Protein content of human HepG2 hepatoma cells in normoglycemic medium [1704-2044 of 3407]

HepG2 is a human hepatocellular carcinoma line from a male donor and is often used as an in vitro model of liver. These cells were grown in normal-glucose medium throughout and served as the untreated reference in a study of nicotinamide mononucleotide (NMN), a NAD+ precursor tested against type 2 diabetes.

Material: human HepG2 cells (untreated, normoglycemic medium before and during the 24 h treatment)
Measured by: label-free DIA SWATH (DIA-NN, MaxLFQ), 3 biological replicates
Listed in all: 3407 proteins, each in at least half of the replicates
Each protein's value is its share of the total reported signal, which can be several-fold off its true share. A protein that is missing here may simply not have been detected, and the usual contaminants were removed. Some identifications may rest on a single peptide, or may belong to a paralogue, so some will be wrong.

Gene name,Protein name,Share (%)
GLT25D1,,0.012
TAGLN2,Transgelin-2,0.012
CCDC44,,0.012
WFS1,Wolframin,0.012
SLC25A24,Mitochondrial adenyl nucleotide antiporter SLC25A24,0.012
HEATR1,HEAT repeat-containing protein 1,0.012
CLNS1A,Methylosome subunit pICln,0.012
ALDH16A1,Aldehyde dehydrogenase family 16 member A1,0.012
C8orf82,UPF0598 protein C8orf82,0.012
CCDC86,Coiled-coil domain-containing protein 86,0.012
DMD,Dystrophin,0.012
PPP6R3,Serine/threonine-protein phosphatase 6 regulatory subunit 3,0.012
TIGAR,"Fructose-2,6-bisphosphatase TIGAR",0.012
TOMM20,Mitochondrial import receptor subunit TOM20 homolog,0.012
TRAPPC6B,Trafficking protein particle complex subunit 6B,0.012
ARMT1,Damage-control phosphatase ARMT1,0.012
BDH1,"D-beta-hydroxybutyrate dehydrogenase, mitochondrial",0.012
YES1,Tyrosine-protein kinase Yes,0.012
PARN,Poly(A)-specific ribonuclease PARN,0.012
TPD52,Tumor protein D52,0.011
MAPK3,Mitogen-activated protein kinase 3,0.011
PCM1,Pericentriolar material 1 protein,0.011
PUM3,Pumilio homolog 3,0.011
NDUFB5,"NADH dehydrogenase [ubiquinone] 1 beta subcomplex subunit 5, mitochondrial",0.011
DPP3,Dipeptidyl peptidase 3,0.011
COPS2,COP9 signalosome complex subunit 2,0.011
ILKAP,Integrin-linked kinase-associated serine/threonine phosphatase 2C,0.011
NECAP2,Adaptin ear-binding coat-associated protein 2,0.011
GFM2,"Ribosome-releasing factor 2, mitochondrial",0.011
ERAL1,"GTPase Era, mitochondrial",0.011
EIF1AY,"Eukaryotic translation initiation factor 1A, Y-chromosomal",0.011
NDUFAF7,"Protein arginine methyltransferase NDUFAF7, mitochondrial",0.011
ERMP1,Endoplasmic reticulum metallopeptidase 1,0.011
ATP6V1H,V-type proton ATPase subunit H,0.011
PRIC295,Stalled ribosome sensor GCN1,0.011
CADM1,Cell adhesion molecule 1,0.011
LSM14B,Protein LSM14 homolog B,0.011
CDK5RAP3,CDK5 regulatory subunit-associated protein 3,0.011
NFU1,"NFU1 iron-sulfur cluster scaffold homolog, mitochondrial",0.011
OSBPL9,Oxysterol-binding protein-related protein 9,0.011
UBE2O,(E3-independent) E2 ubiquitin-conjugating enzyme,0.011
SMCHD1,Structural maintenance of chromosomes flexible hinge domain-containing protein 1,0.011
GMFB,Glia maturation factor beta,0.011
TFG,Protein TFG,0.011
TAF15,TATA-binding protein-associated factor 2N,0.011
hCG_1983488,,0.011
HTATSF1,17S U2 SnRNP complex component HTATSF1,0.011
SRRM1,Serine/arginine repetitive matrix protein 1,0.011
PPP2CA,Serine/threonine-protein phosphatase 2A catalytic subunit alpha isoform,0.011
NUP160,Nuclear pore complex protein Nup160,0.011
GPX1,Glutathione peroxidase 1,0.011
FKBP10,Peptidyl-prolyl cis-trans isomerase FKBP10,0.011
PACSIN3,Protein kinase C and casein kinase substrate in neurons protein 3,0.011
TCEA3,Transcription elongation factor A protein 3,0.011
NMD3,60S ribosomal export protein NMD3,0.011
NCAPG,Condensin complex subunit 3,0.011
SEC23B,Protein transport protein Sec23B,0.011
HAAO,"3-hydroxyanthranilate 3,4-dioxygenase",0.011
TIMM9,Mitochondrial import inner membrane translocase subunit Tim9,0.011
MRPL22,Large ribosomal subunit protein uL22m,0.011
MFSD10,Major facilitator superfamily domain-containing protein 10,0.011
PDPR,"Pyruvate dehydrogenase phosphatase regulatory subunit, mitochondrial",0.011
COPS5,COP9 signalosome complex subunit 5,0.011
CHMP1A,Charged multivesicular body protein 1a,0.011
EBNA1BP2,Probable rRNA-processing protein EBP2,0.011
PRCP,Lysosomal Pro-X carboxypeptidase,0.011
CHST14,Carbohydrate sulfotransferase 14,0.011
NT5DC2,5'-nucleotidase domain-containing protein 2,0.011
DKFZp686A1525,Dynein light intermediate chain,0.011
GRIK2,"Glutamate receptor ionotropic, kainate 2",0.011
HEBP2,Heme-binding protein 2,0.011
RPL36A,Large ribosomal subunit protein eL42,0.011
CIAO1,Probable cytosolic iron-sulfur protein assembly protein CIAO1,0.011
MAK16,Protein MAK16 homolog,0.011
METAP1,Methionine aminopeptidase 1,0.011
DCPS,m7GpppX diphosphatase,0.011
MAGED2,Melanoma-associated antigen D2,0.011
PDCL3,Phosducin-like protein 3,0.011
AOX1,Aldehyde oxidase,0.011
DRG2,Developmentally-regulated GTP-binding protein 2,0.011
MAPK14,Mitogen-activated protein kinase 14,0.011
DCAF4,DDB1- and CUL4-associated factor 4,0.011
SLC5A6,Sodium-dependent multivitamin transporter,0.011
CMTR1,Cap-specific mRNA (nucleoside-2'-O-)-methyltransferase 1,0.011
RFT1,Man(5)GlcNAc(2)-PP-dolichol translocation protein RFT1,0.011
CARM1,Histone-arginine methyltransferase CARM1,0.011
HNRNPUL2-BSCL2,,0.011
UTP4,U3 small nucleolar RNA-associated protein 4 homolog,0.011
TMX3,Protein disulfide-isomerase TMX3,0.011
UVRAG,UV radiation resistance-associated gene protein,0.011
ENOPH1,Enolase-phosphatase E1,0.011
NUP43,Nucleoporin Nup43,0.011
LIPA,Lysosomal acid lipase/cholesteryl ester hydrolase,0.011
RAB17,Ras-related protein Rab-17,0.011
BAF53A,,0.011
QTRT1,Queuine tRNA-ribosyltransferase catalytic subunit 1,0.011
COX2,,0.011
SMARCB1,SWI/SNF-related matrix-associated actin-dependent regulator of chromatin subfamily B member 1,0.011
GNA11,Guanine nucleotide-binding protein subunit alpha-11,0.011
POLR1D,,0.011
C9orf64,,0.011
UQCC2,Ubiquinol-cytochrome c reductase complex assembly factor 2,0.011
CYP51A1,Lanosterol 14-alpha demethylase,0.011
RNMT,mRNA cap guanine-N(7) methyltransferase,0.011
hCG_23341,Kynurenine--oxoglutarate transaminase 3,0.011
RANBP6,Ran-binding protein 6,0.011
PIGK,GPI-anchor transamidase,0.011
NUDT4,Diphosphoinositol polyphosphate phosphohydrolase 2,0.011
TARS2,"Threonine--tRNA ligase, mitochondrial",0.011
HSPA1L,Heat shock 70 kDa protein 1-like,0.011
HSBP1,Heat shock factor-binding protein 1,0.011
SRPK1,SRSF protein kinase 1,0.011
MAL2,Protein MAL2,0.011
SORBS3,Vinexin,0.011
ERLIN2,Erlin-2,0.011
DBNL,Drebrin-like protein,0.011
SMARCD2,SWI/SNF-related matrix-associated actin-dependent regulator of chromatin subfamily D member 2,0.011
EIPR1,EARP and GARP complex-interacting protein 1,0.011
HMGCL,"Hydroxymethylglutaryl-CoA lyase, mitochondrial",0.011
PPP1R14B,Protein phosphatase 1 regulatory subunit 14B,0.011
GTF2E1,General transcription factor IIE subunit 1,0.011
CD2BP2,CD2 antigen cytoplasmic tail-binding protein 2,0.011
EDC4,Enhancer of mRNA-decapping protein 4,0.011
DECR2,"Peroxisomal 2,4-dienoyl-CoA reductase [(3E)-enoyl-CoA-producing]",0.01
ESF1,ESF1 homolog,0.01
MRPL55,Large ribosomal subunit protein mL55,0.01
LGMN,Legumain,0.01
TRNT1,"CCA tRNA nucleotidyltransferase 1, mitochondrial",0.01
PAK2,Serine/threonine-protein kinase PAK 2,0.01
OGFOD1,Prolyl 3-hydroxylase OGFOD1,0.01
PTK7,Inactive tyrosine-protein kinase 7,0.01
XPOT,Exportin-T,0.01
PRRC2C,Protein PRRC2C,0.01
POLR2C,DNA-directed RNA polymerase II subunit RPB3,0.01
STAMBP,STAM-binding protein,0.01
VPS4B,Vacuolar protein sorting-associated protein 4B,0.01
PFDN1,Prefoldin subunit 1,0.01
CSK,Tyrosine-protein kinase CSK,0.01
DICER1,Endoribonuclease Dicer,0.01
NUP107,Nuclear pore complex protein Nup107,0.01
LUC7L2,Putative RNA-binding protein Luc7-like 2,0.01
SEPTIN11,Septin-11,0.01
DPM1,Dolichol-phosphate mannosyltransferase subunit 1,0.01
GTPBP4,GTP-binding protein 4,0.01
RGPD3,RanBP2-like and GRIP domain-containing protein 3,0.01
PSMD10,26S proteasome non-ATPase regulatory subunit 10,0.01
COBLL1,Cordon-bleu protein-like 1,0.01
LOC84661,"Dpy-30-like protein, isoform CRA_b",0.01
ARR3,Arrestin-C,0.01
NCBP2,Nuclear cap-binding protein subunit 2,0.01
WDR55,WD repeat-containing protein 55,0.01
OPA1,"Dynamin-like GTPase OPA1, mitochondrial",0.01
TP53I3,Quinone oxidoreductase PIG3,0.01
DDX54,ATP-dependent RNA helicase DDX54,0.01
ITGA6,Integrin alpha-6,0.01
MBD3,Methyl-CpG-binding domain protein 3,0.01
RBM3,RNA-binding protein 3,0.01
ENAH,Protein enabled homolog,0.01
NUP133,Nuclear pore complex protein Nup133,0.01
XRCC1,DNA repair protein XRCC1,0.01
DCAF7,DDB1- and CUL4-associated factor 7,0.01
RBMXL1,"RNA binding motif protein, X-linked-like-1",0.01
ABCF3,ATP-binding cassette sub-family F member 3,0.01
OLA1,Obg-like ATPase 1,0.01
PITPNB,Phosphatidylinositol transfer protein beta isoform,0.01
SREK1,Splicing regulatory glutamine/lysine-rich protein 1,0.01
IRGQ,Immunity-related GTPase family Q protein,0.01
PES1,Pescadillo homolog,0.01
MRPS11,Small ribosomal subunit protein uS11m,0.01
ANXA3,Annexin A3,0.01
UBR4,E3 ubiquitin-protein ligase UBR4,0.01
JMJD1B,,0.01
DIS3,Exosome complex exonuclease RRP44,0.01
ALDH1L1,Cytosolic 10-formyltetrahydrofolate dehydrogenase,0.01
CMC2,COX assembly mitochondrial protein 2 homolog,0.01
CPT1A,"Carnitine O-palmitoyltransferase 1, liver isoform",0.01
CLPB,Mitochondrial disaggregase,0.01
XYLB,Xylulose kinase,0.01
COPS3,COP9 signalosome complex subunit 3,0.01
EMS1,,0.01
SLC30A5,Proton-coupled zinc antiporter SLC30A5,0.01
LAMTOR5,Ragulator complex protein LAMTOR5,0.01
RBM15,RNA-binding protein 15,0.01
ATP5PD,"ATP synthase peripheral stalk subunit d, mitochondrial",0.01
RAB1B,Ras-related protein Rab-1B,0.01
DHRS4L2,Dehydrogenase/reductase SDR family member 4-like 2,0.01
RAD23A,UV excision repair protein RAD23 homolog A,0.01
NELFB,Negative elongation factor B,0.01
NFKB1,Nuclear factor NF-kappa-B p105 subunit,0.01
TUBB4A,Tubulin beta-4A chain,0.01
NCAPD2,Condensin complex subunit 1,0.0099
TMEM113,,0.0099
PRPSAP2,Phosphoribosyl pyrophosphate synthase-associated protein 2,0.0099
LACTB2,Endoribonuclease LACTB2,0.0099
COG7,Conserved oligomeric Golgi complex subunit 7,0.0099
ATG9A,Autophagy-related protein 9A,0.0099
HARS2,"Histidine--tRNA ligase, mitochondrial",0.0099
THEM6,Protein THEM6,0.0099
GEMIN4,Gem-associated protein 4,0.0099
CCDC22,Coiled-coil domain-containing protein 22,0.0099
HEL25,,0.0099
RDH10,Retinol dehydrogenase 10,0.0099
HK2,Hexokinase-2,0.0099
CHID1,Chitinase domain-containing protein 1,0.0099
LONP2,"Lon protease homolog 2, peroxisomal",0.0098
AAAS,Aladin,0.0098
MVK,Mevalonate kinase,0.0098
GTF2F1,General transcription factor IIF subunit 1,0.0098
JTV1,,0.0098
MALT1,Mucosa-associated lymphoid tissue lymphoma translocation protein 1,0.0098
DLGAP4,Disks large-associated protein 4,0.0098
PLD3,5'-3' exonuclease PLD3,0.0098
ACOT9,"Acyl-coenzyme A thioesterase 9, mitochondrial",0.0098
EIF4G3,Eukaryotic translation initiation factor 4 gamma 3,0.0098
UBA5,Ubiquitin-like modifier-activating enzyme 5,0.0098
ITGAV,Integrin alpha-V,0.0097
HSPE1,"10 kDa heat shock protein, mitochondrial",0.0097
RIC8A,Chaperone Ric-8A,0.0097
TEX264,Testis-expressed protein 264,0.0097
EXOSC1,Exosome complex component CSL4,0.0097
RNF40,E3 ubiquitin-protein ligase BRE1B,0.0097
PDIA5,Protein disulfide-isomerase A5,0.0097
CPSF2,Cleavage and polyadenylation specificity factor subunit 2,0.0097
DKFZp547C166,procollagen-proline 3-dioxygenase,0.0097
PVRL2,,0.0097
PARVA,Alpha-parvin,0.0097
UBXN7,UBX domain-containing protein 7,0.0096
APIP,Methylthioribulose-1-phosphate dehydratase,0.0096
TOLLIP,Toll-interacting protein,0.0096
C1orf57,,0.0096
SCYL2,SCY1-like protein 2,0.0096
CUL3,Cullin-3,0.0096
FLJ11193,,0.0096
ABHD12,Lysophosphatidylserine lipase ABHD12,0.0096
ARAP1,"Arf-GAP with Rho-GAP domain, ANK repeat and PH domain-containing protein 1",0.0096
STXBP2,Syntaxin-binding protein 2,0.0096
GCHFR,GTP cyclohydrolase 1 feedback regulatory protein,0.0095
SLC2A2,"Solute carrier family 2, facilitated glucose transporter member 2",0.0095
AMPD2,AMP deaminase 2,0.0095
NAE1,NEDD8-activating enzyme E1 regulatory subunit,0.0095
GATB,"Glutamyl-tRNA(Gln) amidotransferase subunit B, mitochondrial",0.0095
THOC2,THO complex subunit 2,0.0095
TAP1,Antigen peptide transporter 1,0.0095
FAM120A,Constitutive coactivator of PPAR-gamma-like protein 1,0.0095
RPL7L1,Ribosomal protein uL30-like,0.0095
POLR2D,DNA-directed RNA polymerase II subunit RPB4,0.0095
MYL3,Myosin light chain 3,0.0095
SLC39A4,Zinc transporter ZIP4,0.0095
MAP2K3,Dual specificity mitogen-activated protein kinase kinase 3,0.0095
VKORC1L1,Vitamin K epoxide reductase complex subunit 1-like protein 1,0.0095
NAPG,Gamma-soluble NSF attachment protein,0.0095
WDR3,WD repeat-containing protein 3,0.0094
PEF1,Peflin,0.0094
PITRM1,"Presequence protease, mitochondrial",0.0094
SF3A2,Splicing factor 3A subunit 2,0.0094
CTNNA2,Catenin alpha-2,0.0094
MTA2,Metastasis-associated protein MTA2,0.0094
SNRPE,Small nuclear ribonucleoprotein E,0.0094
PAF1,RNA polymerase II-associated factor 1 homolog,0.0094
NBAS,NBAS subunit of NRZ tethering complex,0.0093
HDHD3,Haloacid dehalogenase-like hydrolase domain-containing protein 3,0.0093
CDC34,Ubiquitin-conjugating enzyme E2 R1,0.0093
CHPT1,Cholinephosphotransferase 1,0.0093
ISG15,Ubiquitin-like protein ISG15,0.0093
PPP5C,Serine/threonine-protein phosphatase 5,0.0093
NUMB,Protein numb homolog,0.0093
IMPAD1,,0.0093
TBCD,Tubulin-specific chaperone D,0.0093
DKFZp686L02273,Dual specificity mitogen-activated protein kinase kinase 2,0.0093
RAP1GDS1,Rap1 GTPase-GDP dissociation stimulator 1,0.0093
TBC1D13,TBC1 domain family member 13,0.0093
NMNAT1,Nicotinamide/nicotinic acid mononucleotide adenylyltransferase 1,0.0093
RUFY1,RUN and FYVE domain-containing protein 1,0.0093
CYB5R1,NADH-cytochrome b5 reductase 1,0.0092
PAPOLA,Poly(A) polymerase alpha,0.0092
DCK,Deoxycytidine kinase,0.0092
DKFZp761E1322,Myotrophin,0.0092
VPS45,Vacuolar protein sorting-associated protein 45,0.0092
YY1,Transcriptional repressor protein YY1,0.0092
TBL3,Transducin beta-like protein 3,0.0092
GSN,Gelsolin,0.0092
MDC1,Mediator of DNA damage checkpoint protein 1,0.0092
hCG_19665,,0.0092
PPP1R8,Nuclear inhibitor of protein phosphatase 1,0.0091
PAK1,Serine/threonine-protein kinase PAK 1,0.0091
NUP205,Nuclear pore complex protein Nup205,0.0091
OPLAH,5-oxoprolinase,0.0091
SIL1,Nucleotide exchange factor SIL1,0.0091
RBBP7,Histone-binding protein RBBP7,0.0091
METAP2,Methionine aminopeptidase 2,0.0091
RPL37A,Large ribosomal subunit protein eL43,0.0091
HMBS,Porphobilinogen deaminase,0.0091
KEAP1,Kelch-like ECH-associated protein 1,0.0091
MRPL34,Large ribosomal subunit protein bL34m,0.0091
RTF2,Replication termination factor 2,0.009
DHCR24,Delta(24)-sterol reductase,0.009
SEH1L,Nucleoporin SEH1,0.009
UNQ2523,DDRGK domain-containing protein 1,0.009
POLDIP3,Polymerase delta-interacting protein 3,0.009
CCBE1,Collagen and calcium-binding EGF domain-containing protein 1,0.009
STX18,Syntaxin-18,0.009
C10orf70,,0.009
OXA1L,Mitochondrial inner membrane protein OXA1L,0.009
USP4,Ubiquitin carboxyl-terminal hydrolase 4,0.009
LYRM4,LYR motif-containing protein 4,0.009
EXOSC7,Exosome complex component RRP42,0.009
MRPL16,Large ribosomal subunit protein uL16m,0.009
TPM1,Tropomyosin alpha-1 chain,0.009
PRKAG1,5'-AMP-activated protein kinase subunit gamma-1,0.009
DKFZp434L1613,Uncharacterized protein DKFZp434L1613,0.0089
MRPL9,Large ribosomal subunit protein bL9m,0.0089
DNAJA4,DnaJ homolog subfamily A member 4,0.0089
TSR1,Pre-rRNA-processing protein TSR1 homolog,0.0089
SEPHS1,"Selenide, water dikinase 1",0.0089
DPF2,Zinc finger protein ubi-d4,0.0089
KIF11,Kinesin-like protein KIF11,0.0089
TES,Testin,0.0089
RNF181,E3 ubiquitin-protein ligase RNF181,0.0089
RFC3,Replication factor C subunit 3,0.0089
LUC7L,Putative RNA-binding protein Luc7-like 1,0.0089
XPO7,Exportin-7,0.0089
GSDMD,Gasdermin-D,0.0089
B4GALT1,"Beta-1,4-galactosyltransferase 1",0.0089
PIN1,Peptidyl-prolyl cis-trans isomerase NIMA-interacting 1,0.0089
C9orf88,,0.0089
SCLY,Selenocysteine lyase,0.0089
USP9X,Ubiquitin carboxyl-terminal hydrolase 9X,0.0089
AGL,Glycogen debranching enzyme,0.0089
WDFY1,WD repeat and FYVE domain-containing protein 1,0.0088
MICOS13,MICOS complex subunit MIC13,0.0088
DPH2,2-(3-amino-3-carboxypropyl)histidine synthase subunit 2,0.0088
DDRGK1,DDRGK domain-containing protein 1,0.0088
PPCS,Phosphopantothenate--cysteine ligase,0.0088
RFC5,Replication factor C subunit 5,0.0088
PTPN11,Tyrosine-protein phosphatase non-receptor type 11,0.0088
DKFZp434M052,Uncharacterized protein DKFZp434M052,0.0088
PCYT1A,Choline-phosphate cytidylyltransferase A,0.0088
MACF1,,0.0088
RPS10-NUDT3,,0.0088
WDR1,WD repeat-containing protein 1,0.0088
CLCC1,Chloride channel CLIC-like protein 1,0.0087